# Proteins in bead-enriched blood plasma from human COVID-19 patients in the recovery phase

Blood plasma was taken from people who had been critically ill with COVID-19, after they had recovered. Plasma proteins were captured on silica-based StrataClean beads, digested on the beads and measured by label-free mass spectrometry. Bead capture favours some proteins over others, so the ranking reflects what binds the resin as well as what circulates.

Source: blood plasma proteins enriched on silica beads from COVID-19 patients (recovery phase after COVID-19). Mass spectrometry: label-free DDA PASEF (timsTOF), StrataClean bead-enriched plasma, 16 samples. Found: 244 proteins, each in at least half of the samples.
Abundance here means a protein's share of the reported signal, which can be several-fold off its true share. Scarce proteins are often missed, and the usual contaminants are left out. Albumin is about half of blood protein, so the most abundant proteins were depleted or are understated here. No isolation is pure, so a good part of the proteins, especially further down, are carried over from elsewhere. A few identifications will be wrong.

- FGB, Fibrinogen beta chain: 89000 ppm
- FGA, Fibrinogen alpha chain: 84000 ppm
- APOA1, Apolipoprotein A-I: 79000 ppm
- FGG, Fibrinogen gamma chain: 75000 ppm
- IGKC, Immunoglobulin kappa constant: 50000 ppm
- IGHG1, Immunoglobulin heavy constant gamma 1: 38000 ppm
- C3, Complement C3: 37000 ppm
- VTN, Vitronectin: 28000 ppm
- APOE, Apolipoprotein E: 25000 ppm
- HRG, Histidine-rich glycoprotein: 24000 ppm
- IGLC2, Immunoglobulin lambda constant 2: 22000 ppm
- APOA2, Apolipoprotein A-II: 22000 ppm
- APOH, Beta-2-glycoprotein 1: 21000 ppm
- PLG, Plasminogen: 20000 ppm
- C7, Complement component C7: 19000 ppm
- CFH, Complement factor H: 18000 ppm
- KNG1, Kininogen-1: 18000 ppm
- IGHG3, Immunoglobulin heavy constant gamma 3: 17000 ppm
- CFB, Complement factor B: 16000 ppm
- F12, Coagulation factor XII: 12000 ppm
- APOA4, Apolipoprotein A-IV: 12000 ppm
- ITIH4, Inter-alpha-trypsin inhibitor heavy chain H4: 11000 ppm
- PPBP, Platelet basic protein: 10000 ppm
- SAA1, Serum amyloid A-1 protein: 9900 ppm
- SERPINF1, Pigment epithelium-derived factor: 9900 ppm
- C9, Complement component C9: 8900 ppm
- ALB, Albumin: 8600 ppm
- C4A, Complement C4-A: 8300 ppm
- LYZ, Lysozyme C: 8200 ppm
- APOC1, Apolipoprotein C-I: 8200 ppm
- SAA4, Serum amyloid A-4 protein: 7500 ppm
- SERPING1, Plasma protease C1 inhibitor: 6800 ppm
- C6, Complement component C6: 6400 ppm
- C1QB, Complement C1q subcomponent subunit B: 6000 ppm
- CFHR1, Complement factor H-related protein 1: 5700 ppm
- C1QA, Complement C1q subcomponent subunit A: 5600 ppm
- GSN, Gelsolin: 5500 ppm
- SAA2, Serum amyloid A-2 protein: 5300 ppm
- CLU, Clusterin: 5300 ppm
- C1QC, Complement C1q subcomponent subunit C: 5000 ppm
- IGLL5, Immunoglobulin lambda-like polypeptide 5: 4900 ppm
- C8G, Complement component C8 gamma chain: 4600 ppm
- C8A, Complement component C8 alpha chain: 4000 ppm
- APOB, Apolipoprotein B-100: 4000 ppm
- CLEC3B, Tetranectin: 3600 ppm
- C2, Complement C2: 3500 ppm
- C8B, Complement component C8 beta chain: 3100 ppm
- KLKB1, Plasma kallikrein: 3100 ppm
- FN1, Fibronectin: 3100 ppm
- HABP2, Factor VII-activating protease: 2800 ppm
- IGHA1, Immunoglobulin heavy constant alpha 1: 2700 ppm
- IGHM, Immunoglobulin heavy constant mu: 2700 ppm
- PRG4, Proteoglycan 4: 2300 ppm
- CFHR2, Complement factor H-related protein 2: 2100 ppm
- CFD, Complement factor D: 2100 ppm
- SERPINA5, Plasma serine protease inhibitor: 2000 ppm
- APOL1, Apolipoprotein L1: 2000 ppm
- F11, Coagulation factor XI: 2000 ppm
- HP, Haptoglobin: 1900 ppm
- IGHG2, Immunoglobulin heavy constant gamma 2: 1900 ppm
- APOC2, Apolipoprotein C-II: 1900 ppm
- CFI, Complement factor I: 1800 ppm
- APOC3, Apolipoprotein C-III: 1800 ppm
- F5, Coagulation factor V: 1700 ppm
- ITIH2, Inter-alpha-trypsin inhibitor heavy chain H2: 1700 ppm
- QSOX1, Sulfhydryl oxidase 1: 1700 ppm
- CST3, Cystatin-C: 1700 ppm
- LBP, Lipopolysaccharide-binding protein: 1600 ppm
- C4B, Complement C4-B: 1400 ppm
- SERPINA4, Kallistatin: 1300 ppm
- IGFBP3, Insulin-like growth factor-binding protein 3: 1300 ppm
- IGFALS, Insulin-like growth factor-binding protein complex acid labile subunit: 1300 ppm
- ITIH1, Inter-alpha-trypsin inhibitor heavy chain H1: 1300 ppm
- CP, Ceruloplasmin: 1200 ppm
- SERPINF2, Alpha-2-antiplasmin: 1200 ppm
- C4BPA, C4b-binding protein alpha chain: 1200 ppm
- SERPINA1, Alpha-1-antitrypsin: 1100 ppm
- SERPINC1, Antithrombin-III: 1000 ppm
- IGKV3-20, Immunoglobulin kappa variable 3-20: 1000 ppm
- CFHR5, Complement factor H-related protein 5: 970 ppm
- AMBP, Protein AMBP: 970 ppm
- SELENOP, Selenoprotein P: 950 ppm
- SERPINA10, Protein Z-dependent protease inhibitor: 910 ppm
- IGFBP2, Insulin-like growth factor-binding protein 2: 910 ppm
- CPN1, Carboxypeptidase N catalytic chain: 870 ppm
- CD14, Monocyte differentiation antigen CD14: 840 ppm
- IGHV3-23, Immunoglobulin heavy variable 3-23: 830 ppm
- CFP, Properdin: 830 ppm
- HPX, Hemopexin: 780 ppm
- APOC4, Apolipoprotein C-IV: 760 ppm
- A2M, Alpha-2-macroglobulin: 750 ppm
- COL6A3, Collagen alpha-3(VI) chain: 740 ppm
- MST1, Hepatocyte growth factor-like protein: 660 ppm
- F2, Prothrombin: 660 ppm
- C5, Complement C5: 640 ppm
- COL5A1, Collagen alpha-1(V) chain: 620 ppm, found in 15 of 16
- IGFBP6, Insulin-like growth factor-binding protein 6: 620 ppm
- LPA, Apolipoprotein(a): 550 ppm, found in 15 of 16
- HGFAC, Hepatocyte growth factor activator serine protease: 530 ppm
- APOD, Apolipoprotein D: 520 ppm
- THBS1, Thrombospondin-1: 510 ppm
- PON1, Serum paraoxonase/arylesterase 1: 500 ppm
- IGLV3-25, Immunoglobulin lambda variable 3-25: 500 ppm, found in 9 of 16
- IGLV3-21, Immunoglobulin lambda variable 3-21: 470 ppm, found in 11 of 16
- CD5L, CD5 antigen-like: 470 ppm
- ANG, Angiogenin: 470 ppm
- S100A9, Protein S100-A9: 460 ppm
- IGF2, Insulin-like growth factor 2: 440 ppm
- IGKV2-30, Immunoglobulin kappa variable 2-30: 430 ppm
- IGFBP4, Insulin-like growth factor-binding protein 4: 420 ppm
- GC, Vitamin D-binding protein: 420 ppm
- GAPDH, Glyceraldehyde-3-phosphate dehydrogenase: 410 ppm, found in 15 of 16
- PGLYRP2, N-acetylmuramoyl-L-alanine amidase: 410 ppm
- TTR, Transthyretin: 400 ppm
- AGT, Angiotensinogen: 390 ppm, found in 15 of 16
- APOM, Apolipoprotein M: 380 ppm
- SERPIND1, Heparin cofactor 2: 380 ppm
- TF, Serotransferrin: 380 ppm
- C1S, Complement C1s subcomponent: 370 ppm
- ACTB, Actin, cytoplasmic 1: 360 ppm
- CPB2, Carboxypeptidase B2: 360 ppm
- JCHAIN, Immunoglobulin J chain: 350 ppm
- IGHV4-34, Immunoglobulin heavy variable 4-34: 350 ppm
- RARRES2, Retinoic acid receptor responder protein 2: 340 ppm
- TGFBI, Transforming growth factor-beta-induced protein ig-h3: 320 ppm
- IGHG4, Immunoglobulin heavy constant gamma 4: 310 ppm, found in 15 of 16
- AHSG, Alpha-2-HS-glycoprotein: 310 ppm
- CRP, C-reactive protein: 300 ppm, found in 14 of 16
- PF4, Platelet factor 4: 300 ppm
- F10, Coagulation factor X: 300 ppm, found in 15 of 16
- GPX3, Glutathione peroxidase 3: 300 ppm
- RNASE4, Ribonuclease 4: 290 ppm
- IGHV3-33, Immunoglobulin heavy variable 3-33: 290 ppm
- IGHV3-48, Immunoglobulin heavy variable 3-48: 290 ppm
- RNASE1, Ribonuclease pancreatic: 290 ppm
- COL18A1, Collagen alpha-1(XVIII) chain: 270 ppm
- ITIH3, Inter-alpha-trypsin inhibitor heavy chain H3: 270 ppm
- IGKV3D-15, Immunoglobulin kappa variable 3D-15: 270 ppm
- FCN3, Ficolin-3: 270 ppm, found in 15 of 16
- IGKV1-39, Immunoglobulin kappa variable 1-39: 260 ppm, found in 14 of 16
- IGHV1-46, Immunoglobulin heavy variable 1-46: 250 ppm, found in 14 of 16
- PCOLCE, Procollagen C-endopeptidase enhancer 1: 240 ppm
- TLN1, Talin-1: 240 ppm, found in 15 of 16
- SERPINA3, Alpha-1-antichymotrypsin: 240 ppm
- TAGLN2, Transgelin-2: 230 ppm
- ORM2, Alpha-1-acid glycoprotein 2: 230 ppm
- APOA5, Apolipoprotein A-V: 220 ppm
- TTN, Titin: 220 ppm
- C1R, Complement C1r subcomponent: 220 ppm
- F8, Coagulation factor VIII: 220 ppm, found in 11 of 16
- FETUB, Fetuin-B: 220 ppm, found in 15 of 16
- HPR, Haptoglobin-related protein: 210 ppm
- IGHV1-2, Immunoglobulin heavy variable 1-2: 210 ppm
- LTF, Lactotransferrin: 210 ppm, found in 13 of 16
- HBB, Hemoglobin subunit beta: 200 ppm, found in 15 of 16
- ECM1, Extracellular matrix protein 1: 190 ppm, found in 14 of 16
- RASGRP2, RAS guanyl-releasing protein 2: 190 ppm, found in 11 of 16
- IGHV1-18, Immunoglobulin heavy variable 1-18: 180 ppm
- CFL1, Cofilin-1: 180 ppm, found in 15 of 16
- APOF, Apolipoprotein F: 180 ppm
- IGLV1-47, Immunoglobulin lambda variable 1-47: 170 ppm, found in 13 of 16
- ACTC1, Actin, alpha cardiac muscle 1: 170 ppm
- PKM, Pyruvate kinase PKM: 170 ppm
- IGHD, Immunoglobulin heavy constant delta: 170 ppm, found in 13 of 16
- S100A8, Protein S100-A8: 160 ppm, found in 14 of 16
- H2AC11, Histone H2A type 1: 160 ppm, found in 14 of 16
- FBLN1, Fibulin-1: 160 ppm
- PRAP1, Proline-rich acidic protein 1: 160 ppm
- GNPTG, N-acetylglucosamine-1-phosphotransferase subunit gamma: 160 ppm
- IGKV4-1, Immunoglobulin kappa variable 4-1: 150 ppm, found in 14 of 16
- IGHV3-49, Immunoglobulin heavy variable 3-49: 150 ppm
- IGKV1-17, Immunoglobulin kappa variable 1-17: 150 ppm, found in 14 of 16
- PLEK, Pleckstrin: 150 ppm, found in 15 of 16
- IGF1, Insulin-like growth factor 1: 150 ppm
- HBA1, Hemoglobin subunit alpha: 150 ppm
- IGHV3-15, Immunoglobulin heavy variable 3-15: 140 ppm, found in 13 of 16
- CFHR3, Complement factor H-related protein 3: 140 ppm, found in 14 of 16
- H4C1, Histone H4: 140 ppm, found in 11 of 16
- IGLV1-51, Immunoglobulin lambda variable 1-51: 130 ppm, found in 13 of 16
- FERMT3, Fermitin family homolog 3: 130 ppm, found in 14 of 16
- FLNA, Filamin-A: 120 ppm, found in 10 of 16
- CCL18, C-C motif chemokine 18: 120 ppm, found in 14 of 16
- APMAP, Adipocyte plasma membrane-associated protein: 120 ppm, found in 14 of 16
- MSN, Moesin: 120 ppm
- IGKV1-6, Immunoglobulin kappa variable 1-6: 110 ppm, found in 13 of 16
- IGFBP5, Insulin-like growth factor-binding protein 5: 110 ppm
- ARHGAP18, Rho GTPase-activating protein 18: 110 ppm, found in 10 of 16
- H2BC12, Histone H2B type 1-K: 110 ppm, found in 14 of 16
- ANGPTL3, Angiopoietin-related protein 3: 110 ppm, found in 15 of 16
- IGKV2D-24, Probable non-functional immunoglobulin kappa variable 2D-24: 110 ppm, found in 14 of 16
- IGHV5-51, Immunoglobulin heavy variable 5-51: 100 ppm, found in 14 of 16
- MAN1A1, Mannosyl-oligosaccharide 1,2-alpha-mannosidase IA: 100 ppm, found in 13 of 16
- ADAMTSL4, ADAMTS-like protein 4: 100 ppm, found in 15 of 16
- MYH9, Myosin-9: 100 ppm, found in 12 of 16
- SHBG, Sex hormone-binding globulin: 100 ppm, found in 13 of 16
- C4BPB, C4b-binding protein beta chain: 100 ppm, found in 15 of 16
- CCL14, C-C motif chemokine 14: 99 ppm, found in 12 of 16
- CHI3L1, Chitinase-3-like protein 1: 93 ppm, found in 9 of 16
- PLTP, Phospholipid transfer protein: 93 ppm, found in 13 of 16
- MMP2, 72 kDa type IV collagenase: 91 ppm, found in 14 of 16
- MINPP1, Multiple inositol polyphosphate phosphatase 1: 90 ppm
- A1BG, Alpha-1B-glycoprotein: 89 ppm, found in 15 of 16
- IGLV3-19, Immunoglobulin lambda variable 3-19: 83 ppm, found in 13 of 16
- CPN2, Carboxypeptidase N subunit 2: 81 ppm, found in 14 of 16
- OAF, Out at first protein homolog: 74 ppm, found in 11 of 16
- ENO1, Alpha-enolase: 73 ppm, found in 10 of 16
- SF3A1, Splicing factor 3A subunit 1: 66 ppm, found in 10 of 16
- IGKV1-5, Immunoglobulin kappa variable 1-5: 65 ppm, found in 10 of 16
- MGP, Matrix Gla protein: 65 ppm, found in 9 of 16
- IGKV1D-33, Immunoglobulin kappa variable 1D-33: 62 ppm, found in 14 of 16
- INHBC, Inhibin beta C chain: 58 ppm, found in 13 of 16
- IGLV2-14, Immunoglobulin lambda variable 2-14: 58 ppm, found in 12 of 16
- F13A1, Coagulation factor XIII A chain: 58 ppm, found in 11 of 16
- RGN, Regucalcin: 57 ppm, found in 9 of 16
- ZYX, Zyxin: 56 ppm, found in 10 of 16
- CTSG, Cathepsin G: 55 ppm, found in 8 of 16
- CORO1A, Coronin-1A: 54 ppm, found in 14 of 16
- HSPG2, Basement membrane-specific heparan sulfate proteoglycan core protein: 47 ppm, found in 13 of 16
- ACSBG1, Long-chain-fatty-acid--CoA ligase ACSBG1: 46 ppm, found in 10 of 16
- CRTAC1, Cartilage acidic protein 1: 45 ppm, found in 12 of 16
- SFTPB, Pulmonary surfactant-associated protein B: 45 ppm, found in 11 of 16
- IGHV2-26, Immunoglobulin heavy variable 2-26: 44 ppm, found in 10 of 16
- IGHV3-9, Immunoglobulin heavy variable 3-9: 43 ppm, found in 11 of 16
- IGKV3-11, Immunoglobulin kappa variable 3-11: 43 ppm, found in 12 of 16
- HSPA5, Endoplasmic reticulum chaperone BiP: 42 ppm, found in 10 of 16
- TFPI, Tissue factor pathway inhibitor: 38 ppm, found in 8 of 16
- TKT, Transketolase: 35 ppm, found in 10 of 16
- ORM1, Alpha-1-acid glycoprotein 1: 34 ppm, found in 8 of 16
- POSTN, Periostin: 33 ppm, found in 9 of 16
- HAMP, Hepcidin: 32 ppm, found in 9 of 16
- ILK, Scaffold protein ILK: 32 ppm, found in 12 of 16
- LTBP1, Latent-transforming growth factor beta-binding protein 1: 30 ppm, found in 11 of 16
- IGKV1-27, Immunoglobulin kappa variable 1-27: 30 ppm, found in 10 of 16
- IGHV3-64D, Immunoglobulin heavy variable 3-64D: 29 ppm, found in 8 of 16
- KRT18, Keratin, type I cytoskeletal 18: 24 ppm, found in 8 of 16
- TSKU, Tsukushi: 22 ppm, found in 9 of 16
- PRDX6, Peroxiredoxin-6: 22 ppm, found in 9 of 16
- MBL2, Mannose-binding protein C: 22 ppm, found in 9 of 16
- PDIA3, Protein disulfide-isomerase A3: 21 ppm, found in 8 of 16
- IGHV3-72, Immunoglobulin heavy variable 3-72: 21 ppm, found in 8 of 16
- IGFBP7, Insulin-like growth factor-binding protein 7: 19 ppm, found in 11 of 16
- PRDX2, Peroxiredoxin-2: 17 ppm, found in 11 of 16
- LUM, Lumican: 17 ppm, found in 9 of 16
- CCL16, C-C motif chemokine 16: 17 ppm, found in 12 of 16

Fibrinogen chains, apolipoproteins A-I and E, immunoglobulins and many complement components lead the list, as expected for plasma. Albumin ranks far lower than it does in untreated plasma, which likely reflects how poorly it is captured by the bead enrichment. The platelet protein PPBP is also present and may partly come from platelet release during blood handling.